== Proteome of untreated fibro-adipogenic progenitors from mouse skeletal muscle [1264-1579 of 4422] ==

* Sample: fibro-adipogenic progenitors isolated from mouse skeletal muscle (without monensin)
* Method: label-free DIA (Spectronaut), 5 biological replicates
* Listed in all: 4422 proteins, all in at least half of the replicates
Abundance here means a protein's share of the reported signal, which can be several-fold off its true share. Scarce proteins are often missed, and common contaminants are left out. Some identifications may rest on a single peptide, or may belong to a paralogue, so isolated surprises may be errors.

1264. Klc1 – Kinesin light chain 1 | 0.015%
1265. Loxl1 – Lysyl oxidase homolog 1 | 0.015%
1266. Dclk1 – Serine/threonine-protein kinase DCLK1 | 0.015%
1267. Plpbp – Pyridoxal phosphate homeostasis protein | 0.015%
1268. Gale – UDP-glucose 4-epimerase | 0.015%
1269. Sec62 – Translocation protein SEC62 | 0.015%
1270. Angptl2 – Angiopoietin-related protein 2 | 0.015%
1271. Tbce – Tubulin-specific chaperone E | 0.015%
1272. Ppp3ca – Protein phosphatase 3 catalytic subunit alpha | 0.015%
1273. Suclg2 – Succinate--CoA ligase [GDP-forming] subunit beta, mitochondrial | 0.015%
1274. Phf5a – PHD finger-like domain-containing protein 5A | 0.015%
1275. Golim4 – Golgi integral membrane protein 4 | 0.015%
1276. Sh3kbp1 – SH3 domain-containing kinase-binding protein 1 | 0.015%
1277. Tpbg – Trophoblast glycoprotein | 0.015%
1278. Fermt2 – Fermitin family homolog 2 | 0.015%
1279. Rps6ka3 – Ribosomal protein S6 kinase alpha-3 | 0.015%
1280. Inf2 – Inverted formin-2 | 0.015%
1281. Brox – BRO1 domain-containing protein BROX | 0.015%
1282. Ctsa – Lysosomal protective protein | 0.015%
1283. Rps27a – Ubiquitin-ribosomal protein eS31 fusion protein | 0.015%
1284. Plaa – Phospholipase A-2-activating protein | 0.015%
1285. Alyref – THO complex subunit 4 | 0.015%
1286. Crk – Adapter molecule crk | 0.015%
1287. Uchl1 – Ubiquitin carboxyl-terminal hydrolase isozyme L1 | 0.015%
1288. Ensa – Alpha-endosulfine | 0.015%
1289. Rab10 – Ras-related protein Rab-10 | 0.015%
1290. Psmc4 – 26S proteasome regulatory subunit 6B | 0.015%
1291. Txlna – Alpha-taxilin | 0.015%
1292. Etfdh – Electron transfer flavoprotein-ubiquinone oxidoreductase, mitochondrial | 0.015%
1293. Itm2c – Integral membrane protein 2C | 0.015%
1294. Tmx1 – Thioredoxin-related transmembrane protein 1 | 0.015%
1295. Tsr2 – Pre-rRNA-processing protein TSR2 homolog | 0.015%
1296. Ubqln2 – Ubiquilin-2 | 0.015%
1297. Adh1 – Alcohol dehydrogenase 1 | 0.014%
1298. Rbm8a – RNA-binding protein 8A | 0.014%
1299. Gmppb – Mannose-1-phosphate guanylyltransferase catalytic subunit beta | 0.014%
1300. Rnps1 – RNA-binding protein with serine-rich domain 1 | 0.014%
1301. Hk2 – Hexokinase-2 | 0.014%
1302. Ubqln1 – Ubiquilin-1 | 0.014%
1303. Mycbp2 – E3 ubiquitin-protein ligase MYCBP2 | 0.014%
1304. Dhx15 – ATP-dependent RNA helicase DHX15 | 0.014%
1305. Arsb – Arylsulfatase B | 0.014%
1306. Gabarapl2 – Gamma-aminobutyric acid receptor-associated protein-like 2 | 0.014%
1307. Srxn1 – Sulfiredoxin-1 | 0.014%
1308. Pex19 – Peroxisomal biogenesis factor 19 | 0.014%
1309. Anp32a – Acidic leucine-rich nuclear phosphoprotein 32 family member A | 0.014%
1310. Esyt1 – Extended synaptotagmin-1 | 0.014%
1311. Rhog – Rho-related GTP-binding protein RhoG | 0.014%
1312. Drg2 – Developmentally-regulated GTP-binding protein 2 | 0.014%
1313. Ppp2r2a – Serine/threonine-protein phosphatase 2A 55 kDa regulatory subunit B alpha isoform | 0.014%
1314. Septin8 – Septin-8 | 0.014%
1315. Ddx42 – ATP-dependent RNA helicase DDX42 | 0.014%
1316. Csf1 – Macrophage colony-stimulating factor 1 | 0.014%
1317. Rgn – Regucalcin | 0.014%
1318. Srp14 – Signal recognition particle 14 kDa protein | 0.014%
1319. Cryz – Quinone oxidoreductase | 0.014%
1320. Nploc4 – Nuclear protein localization protein 4 homolog | 0.014%
1321. Col4a2 – Collagen alpha-2(IV) chain | 0.014%
1322. Metap2 – Methionine aminopeptidase 2 | 0.014%
1323. Stam2 – Signal transducing adapter molecule 2 | 0.014%
1324. Hnrnpa0 – Heterogeneous nuclear ribonucleoprotein A0 | 0.014%
1325. Parva – Alpha-parvin | 0.014%
1326. Apoe – Apolipoprotein E | 0.014%
1327. Tmem30a – Cell cycle control protein 50A | 0.014%
1328. Eif2b5 – Translation initiation factor eIF2B subunit epsilon | 0.014%
1329. Safb – Scaffold attachment factor B1 | 0.014%
1330. Atxn7l3b – Ataxin-7-like protein 3B | 0.014%
1331. Prkar2a – cAMP-dependent protein kinase type II-alpha regulatory subunit | 0.014%
1332. Pcyox1 – Prenylcysteine oxidase 1 | 0.014%
1333. Ebp – 3-beta-hydroxysteroid-Delta(8),Delta(7)-isomerase | 0.014%
1334. Nqo2 – Ribosyldihydronicotinamide dehydrogenase [quinone] | 0.014%
1335. Pdcd6 – Programmed cell death protein 6 | 0.014%
1336. Gps1 – COP9 signalosome complex subunit 1 | 0.014%
1337. Tial1 – Nucleolysin TIAR | 0.014%
1338. Eif1 – Eukaryotic translation initiation factor 1 | 0.014%
1339. Map2k1 – Dual specificity mitogen-activated protein kinase kinase 1 | 0.014%
1340. Laptm4a – Lysosomal-associated transmembrane protein 4A | 0.014%
1341. Rai14 – Ankycorbin | 0.014%
1342. Hcfc1 – Host cell factor 1 | 0.014%
1343. Dctn3 – Dynactin subunit 3 | 0.014%
1344. Hnrnph2 – Heterogeneous nuclear ribonucleoprotein H2 | 0.014%
1345. Uqcrb – Cytochrome b-c1 complex subunit 7 | 0.014%
1346. Rae1 – mRNA export factor | 0.014%
1347. Aebp1 – Adipocyte enhancer-binding protein 1 | 0.014%
1348. Cept1 – Choline/ethanolaminephosphotransferase 1 | 0.014%
1349. Lrpprc – Leucine-rich PPR motif-containing protein, mitochondrial | 0.014%
1350. Ap3d1 – AP-3 complex subunit delta-1 | 0.014%
1351. Tom1 – Target of Myb1 membrane trafficking protein | 0.014%
1352. Sqor – Sulfide:quinone oxidoreductase, mitochondrial | 0.014%
1353. Ndufab1 – Acyl carrier protein, mitochondrial | 0.014%
1354. Oxsr1 – Serine/threonine-protein kinase OSR1 | 0.014%
1355. Eif3k – Eukaryotic translation initiation factor 3 subunit K | 0.014%
1356. Mars1 – Methionine--tRNA ligase, cytoplasmic | 0.014%
1357. Plgrkt – Plasminogen receptor (KT) | 0.014%
1358. Mcm3 – DNA replication licensing factor MCM3 | 0.014%
1359. Trap1 – Heat shock protein 75 kDa, mitochondrial | 0.014%
1360. Sumo1 – Small ubiquitin-related modifier 1 | 0.014%
1361. Usp9x – Ubiquitin carboxyl-terminal hydrolase 9X | 0.014%
1362. Larp1 – La-related protein 1 | 0.014%
1363. Pdxdc1 – Pyridoxal-dependent decarboxylase domain-containing protein 1 | 0.014%
1364. Fgg – Fibrinogen gamma chain | 0.014%
1365. Sf3a1 – Splicing factor 3A subunit 1 | 0.014%
1366. Ada – Adenosine deaminase | 0.014%
1367. Igsf8 – Immunoglobulin superfamily member 8 | 0.014%
1368. Ppp1cc – Serine/threonine-protein phosphatase PP1-gamma catalytic subunit | 0.014%
1369. Nsd3 – Histone-lysine N-methyltransferase NSD3 | 0.014%
1370. Atp5pb – ATP synthase peripheral stalk subunit b, mitochondrial | 0.014%
1371. Upf1 – Regulator of nonsense transcripts 1 | 0.014%
1372. Bin1 – Myc box-dependent-interacting protein 1 | 0.014%
1373. Tmco1 – Calcium load-activated calcium channel | 0.014%
1374. Copz2 – Coatomer subunit zeta-2 | 0.014%
1375. Rab33b – Ras-related protein Rab-33B | 0.014%
1376. Ddx39a – ATP-dependent RNA helicase DDX39A | 0.014%
1377. Drg1 – Developmentally-regulated GTP-binding protein 1 | 0.014%
1378. Dazap1 – DAZ-associated protein 1 | 0.014%
1379. Mpc1 – Mitochondrial pyruvate carrier 1 | 0.013%
1380. Lsm4 – U6 snRNA-associated Sm-like protein LSm4 | 0.013%
1381. Cst3 – Cystatin-C | 0.013%
1382. Iars2 – Isoleucine--tRNA ligase, mitochondrial | 0.013%
1383. Itga11 – Integrin alpha-11 | 0.013%
1384. Ube2v1 – Ubiquitin-conjugating enzyme E2 variant 1 | 0.013%
1385. Hsd17b10 – 3-hydroxyacyl-CoA dehydrogenase type-2 | 0.013%
1386. Got1 – Aspartate aminotransferase, cytoplasmic | 0.013%
1387. Sdc1 – Syndecan-1 | 0.013%
1388. Prpf8 – Pre-mRNA-processing-splicing factor 8 | 0.013%
1389. Pycr2 – Pyrroline-5-carboxylate reductase 2 | 0.013%
1390. Cops8 – COP9 signalosome complex subunit 8 | 0.013%
1391. Snrpb/Snrpn – Small nuclear ribonucleoprotein-associated protein B | 0.013%
1392. Uqcrh – Cytochrome b-c1 complex subunit 6, mitochondrial | 0.013%
1393. Ndfip1 – NEDD4 family-interacting protein 1 | 0.013%
1394. Alg5 – Dolichyl-phosphate beta-glucosyltransferase | 0.013%
1395. Palm – Paralemmin-1 | 0.013%
1396. Aldh4a1 – Delta-1-pyrroline-5-carboxylate dehydrogenase, mitochondrial | 0.013%
1397. Vamp3 – Vesicle-associated membrane protein 3 | 0.013%
1398. Nrdc – Nardilysin | 0.013%
1399. Chmp2b – Charged multivesicular body protein 2b | 0.013%
1400. Mrpl45 – Large ribosomal subunit protein mL45 | 0.013%
1401. Rsu1 – Ras suppressor protein 1 | 0.013%
1402. Acads – Short-chain specific acyl-CoA dehydrogenase, mitochondrial | 0.013%
1403. Nop9 – Nucleolar protein 9 | 0.013%
1404. Ap1b1 – AP-1 complex subunit beta-1 | 0.013%
1405. Tfrc – Transferrin receptor protein 1 | 0.013%
1406. Slc25a1 – Tricarboxylate transport protein, mitochondrial | 0.013%
1407. Napg – Gamma-soluble NSF attachment protein | 0.013%
1408. Ptx3 – Pentraxin-related protein PTX3 | 0.013%
1409. Grhpr – Glyoxylate reductase/hydroxypyruvate reductase | 0.013%
1410. Ap2s1 – AP-2 complex subunit sigma | 0.013%
1411. Atf7 – Cyclic AMP-dependent transcription factor ATF-7 | 0.013%
1412. Srsf5 – Serine/arginine-rich splicing factor 5 | 0.013%
1413. Pip4p2 – Type 2 phosphatidylinositol 4,5-bisphosphate 4-phosphatase | 0.013%
1414. Otub1 – Ubiquitin thioesterase OTUB1 | 0.013%
1415. Fhl3 – Four and a half LIM domains protein 3 | 0.013%
1416. Rgcc – Regulator of cell cycle RGCC | 0.013%
1417. Adprh – ADP-ribosylhydrolase ARH1 | 0.013%
1418. Pcyt1a – Choline-phosphate cytidylyltransferase A | 0.013%
1419. Lsm3 – U6 snRNA-associated Sm-like protein LSm3 | 0.013%
1420. Ppil1 – Peptidyl-prolyl cis-trans isomerase-like 1 | 0.013%
1421. Arfgap2 – ADP-ribosylation factor GTPase-activating protein 2 | 0.013%
1422. Epb41l3 – Band 4.1-like protein 3 | 0.013%
1423. Cr1l – Complement component receptor 1-like protein | 0.013%
1424. Tor1aip1 – Torsin-1A-interacting protein 1 | 0.013%
1425. Actr1b – Beta-centractin | 0.013%
1426. Ppp1r7 – Protein phosphatase 1 regulatory subunit 7 | 0.013%
1427. Dlg1 – Disks large homolog 1 | 0.013%
1428. Rhob – Rho-related GTP-binding protein RhoB | 0.013%
1429. Cavin3 – Caveolae-associated protein 3 | 0.013%
1430. Stub1 – E3 ubiquitin-protein ligase CHIP | 0.013%
1431. Plxdc2 – Plexin domain-containing protein 2 | 0.013%
1432. Bzw2 – eIF5-mimic protein 1 | 0.013%
1433. Dctn1 – Dynactin subunit 1 | 0.013%
1434. Naa50 – N-alpha-acetyltransferase 50 | 0.013%
1435. Itsn1 – Intersectin-1 | 0.013%
1436. Get3 – ATPase GET3 | 0.013%
1437. Acot13 – Acyl-coenzyme A thioesterase 13 | 0.013%
1438. Slc25a11 – Mitochondrial 2-oxoglutarate/malate carrier protein | 0.013%
1439. Lypla1 – Acyl-protein thioesterase 1 | 0.013%
1440. Fth1 – Ferritin heavy chain | 0.013%
1441. Srsf7 – Serine/arginine-rich splicing factor 7 | 0.013%
1442. Pfdn5 – Prefoldin subunit 5 | 0.013%
1443. Lrrc47 – Leucine-rich repeat-containing protein 47 | 0.013%
1444. Arfgap1 – ADP-ribosylation factor GTPase-activating protein 1 | 0.013%
1445. Tmem45a – Transmembrane protein 45A | 0.013%
1446. Il1rap – Interleukin-1 receptor accessory protein | 0.013%
1447. Kirrel1 – Kin of IRRE-like protein 1 | 0.013%
1448. Dhrs7 – Dehydrogenase/reductase SDR family member 7 | 0.013%
1449. Psmg1 – Proteasome assembly chaperone 1 | 0.013%
1450. Ythdf3 – YTH domain-containing family protein 3 | 0.013%
1451. Pgm3 – Phosphoacetylglucosamine mutase | 0.013%
1452. Aimp2 – Aminoacyl tRNA synthase complex-interacting multifunctional protein 2 | 0.013%
1453. Chchd3 – MICOS complex subunit Mic19 | 0.013%
1454. Pqbp1 – Polyglutamine-binding protein 1 | 0.013%
1455. Ace – Angiotensin-converting enzyme | 0.013%
1456. Arl6ip5 – PRA1 family protein 3 | 0.013%
1457. Csad – Cysteine sulfinic acid decarboxylase | 0.012%
1458. Atp6v0c – V-type proton ATPase 16 kDa proteolipid subunit c | 0.012%
1459. Hnrnpul1 – Heterogeneous nuclear ribonucleoprotein U-like protein 1 | 0.012%
1460. Pitpna – Phosphatidylinositol transfer protein alpha isoform | 0.012%
1461. Cda – Cytidine deaminase | 0.012%
1462. Dnajc10 – DnaJ homolog subfamily C member 10 | 0.012%
1463. Cd36 – Platelet glycoprotein 4 | 0.012%
1464. Srpra – Signal recognition particle receptor subunit alpha | 0.012%
1465. Naa15 – N-alpha-acetyltransferase 15, NatA auxiliary subunit | 0.012%
1466. Rab23 – Ras-related protein Rab-23 | 0.012%
1467. Arl8a – ADP-ribosylation factor-like protein 8A | 0.012%
1468. Rab11b – Ras-related protein Rab-11B | 0.012%
1469. Fundc2 – FUN14 domain-containing protein 2 | 0.012%
1470. Hnrnpdl – Heterogeneous nuclear ribonucleoprotein D-like | 0.012%
1471. Trip10 – Cdc42-interacting protein 4 | 0.012%
1472. Adgre5 – Adhesion G protein-coupled receptor E5 | 0.012%
1473. Gphn – Gephyrin | 0.012%
1474. Cpne3 – Copine-3 | 0.012%
1475. Syap1 – Synapse-associated protein 1 | 0.012%
1476. Fmr1 – Fragile X messenger ribonucleoprotein 1 | 0.012%
1477. Psmf1 – Proteasome inhibitor PI31 subunit | 0.012%
1478. Pcmt1 – Protein-L-isoaspartate(D-aspartate) O-methyltransferase | 0.012%
1479. Exosc7 – Exosome complex exonuclease RRP42 | 0.012%, seen in 4 of 5
1480. Abcf1 – ATP-binding cassette sub-family F member 1 | 0.012%
1481. Ftl1 – Ferritin light chain 1 | 0.012%
1482. Eci1 – Enoyl-CoA delta isomerase 1, mitochondrial | 0.012%
1483. Wasf2 – Actin-binding protein WASF2 | 0.012%
1484. Rbms2 – RNA-binding motif, single-stranded-interacting protein 2 | 0.012%
1485. P3h4 – Endoplasmic reticulum protein SC65 | 0.012%
1486. Ldhb – L-lactate dehydrogenase B chain | 0.012%
1487. Map1lc3b – Microtubule-associated protein 1 light chain 3 beta | 0.012%
1488. Psme2 – Proteasome activator complex subunit 2 | 0.012%
1489. Bclaf1 – Bcl-2-associated transcription factor 1 | 0.012%
1490. Gga1 – ADP-ribosylation factor-binding protein GGA1 | 0.012%
1491. Acsl4 – Long-chain-fatty-acid--CoA ligase 4 | 0.012%
1492. Lactb2 – Endoribonuclease LACTB2 | 0.012%
1493. Ybx3 – Y-box-binding protein 3 | 0.012%
1494. Ctnnb1 – Catenin beta-1 | 0.012%
1495. Ppp6c – Serine/threonine-protein phosphatase 6 catalytic subunit | 0.012%
1496. Arhgef1 – Rho guanine nucleotide exchange factor 1 | 0.012%
1497. Gyg1 – Glycogenin-1 | 0.012%
1498. Ppp1r13l – RelA-associated inhibitor | 0.012%
1499. Pappa – Pappalysin-1 | 0.012%
1500. Ptrh2 – Peptidyl-tRNA hydrolase 2, mitochondrial | 0.012%
1501. Sap18 – Histone deacetylase complex subunit SAP18 | 0.012%
1502. Arpc5l – Actin-related protein 2/3 complex subunit 5-like protein | 0.012%
1503. Smarcc2 – SWI/SNF complex subunit SMARCC2 | 0.012%
1504. Flot1 – Flotillin-1 | 0.012%
1505. Commd10 – COMM domain-containing protein 10 | 0.012%
1506. Tmx3 – Protein disulfide-isomerase TMX3 | 0.012%
1507. Ssr4 – Translocon-associated protein subunit delta | 0.012%
1508. Sppl2a – Signal peptide peptidase-like 2A | 0.012%
1509. Cthrc1 – Collagen triple helix repeat-containing protein 1 | 0.012%
1510. Sgpl1 – Sphingosine-1-phosphate lyase 1 | 0.012%
1511. Ndufc2 – NADH dehydrogenase [ubiquinone] 1 subunit C2 | 0.012%
1512. Ap2a2 – AP-2 complex subunit alpha-2 | 0.012%
1513. Capns1 – Calpain small subunit 1 | 0.012%
1514. Lzic – Protein LZIC | 0.012%
1515. Uap1 – UDP-N-acetylhexosamine pyrophosphorylase | 0.012%
1516. Bpnt1 – 3'(2'),5'-bisphosphate nucleotidase 1 | 0.012%
1517. Fgfr1 – Fibroblast growth factor receptor 1 | 0.012%
1518. Lmcd1 – LIM and cysteine-rich domains protein 1 | 0.012%
1519. Ralb – Ras-related protein Ral-B | 0.012%
1520. Nop58 – Nucleolar protein 58 | 0.012%
1521. Igf2r – Cation-independent mannose-6-phosphate receptor | 0.012%
1522. Ube2h – Ubiquitin-conjugating enzyme E2 H | 0.012%
1523. Osmr – Oncostatin-M-specific receptor subunit beta | 0.012%
1524. Slc38a10 – Solute carrier family 38 member 10 | 0.012%
1525. Strn3 – Striatin-3 | 0.012%
1526. Dcn – Decorin | 0.012%
1527. Swap70 – Switch-associated protein 70 | 0.012%
1528. Ube2v2 – Ubiquitin-conjugating enzyme E2 variant 2 | 0.012%
1529. Fxr1 – RNA-binding protein FXR1 | 0.012%
1530. Cdc5l – Cell division cycle 5-like protein | 0.011%
1531. Myo5a – Unconventional myosin-Va | 0.011%
1532. Q91V76 – Ester hydrolase C11orf54 homolog | 0.011%
1533. Klc2 – Kinesin light chain 2 | 0.011%
1534. Pmepa1 – Protein TMEPAI | 0.011%
1535. Marcksl1 – MARCKS-related protein | 0.011%
1536. Lin7c – Protein lin-7 homolog C | 0.011%
1537. Sf3b1 – Splicing factor 3B subunit 1 | 0.011%
1538. H2-D1 – H-2 class I histocompatibility antigen, D-B alpha chain | 0.011%
1539. Pfkp – ATP-dependent 6-phosphofructokinase, platelet type | 0.011%
1540. Crkl – Crk-like protein | 0.011%
1541. G3bp2 – Ras GTPase-activating protein-binding protein 2 | 0.011%
1542. Fam98b – Protein FAM98B | 0.011%
1543. Cxcl12 – Stromal cell-derived factor 1 | 0.011%
1544. Nipsnap2 – Protein NipSnap homolog 2 | 0.011%
1545. Ubtf – Nucleolar transcription factor 1 | 0.011%
1546. Ddi2 – Protein DDI1 homolog 2 | 0.011%
1547. Slk – STE20-like serine/threonine-protein kinase | 0.011%
1548. Tsc22d1 – TSC22 domain family protein 1 | 0.011%
1549. Phldb2 – Pleckstrin homology-like domain family B member 2 | 0.011%
1550. Actr10 – Actin-related protein 10 | 0.011%
1551. Flii – Protein flightless-1 homolog | 0.011%
1552. Adam12 – Disintegrin and metalloproteinase domain-containing protein 12 | 0.011%
1553. Cpt2 – Carnitine O-palmitoyltransferase 2, mitochondrial | 0.011%
1554. Galk1 – Galactokinase | 0.011%
1555. Agfg1 – Arf-GAP domain and FG repeat-containing protein 1 | 0.011%
1556. Fam3c – Protein FAM3C | 0.011%
1557. Rabac1 – Prenylated Rab acceptor protein 1 | 0.011%
1558. Abi1 – Abl interactor 1 | 0.011%
1559. Gtpbp4 – GTP-binding protein 4 | 0.011%
1560. Ldlr – Low-density lipoprotein receptor | 0.011%
1561. Mtch2 – Mitochondrial carrier homolog 2 | 0.011%
1562. Tpp1 – Tripeptidyl-peptidase 1 | 0.011%
1563. Srp54 – Signal recognition particle subunit SRP54 | 0.011%
1564. Tmpo – Lamina-associated polypeptide 2, isoforms beta/delta/epsilon/gamma | 0.011%
1565. Vps13c – Intermembrane lipid transfer protein VPS13C | 0.011%
1566. Hexb – Beta-hexosaminidase subunit beta | 0.011%
1567. Ndufb3 – NADH dehydrogenase [ubiquinone] 1 beta subcomplex subunit 3 | 0.011%
1568. Pbdc1 – Protein PBDC1 | 0.011%
1569. Rap2a – Ras-related protein Rap-2a | 0.011%
1570. Map1a – Microtubule-associated protein 1A | 0.011%
1571. Ppp6r3 – Serine/threonine-protein phosphatase 6 regulatory subunit 3 | 0.011%
1572. Icam1 – Intercellular adhesion molecule 1 | 0.011%
1573. Ivd – Isovaleryl-CoA dehydrogenase, mitochondrial | 0.011%
1574. Atp6v0a1 – V-type proton ATPase 116 kDa subunit a 1 | 0.011%
1575. Tacc1 – Transforming acidic coiled-coil-containing protein 1 | 0.011%
1576. Tmem263 – Transmembrane protein 263 | 0.011%
1577. Htatip2 – Protein HTATIP2 | 0.011%
1578. Tubb3 – Tubulin beta-3 chain | 0.011%
1579. Hadh – Hydroxyacyl-coenzyme A dehydrogenase, mitochondrial | 0.011%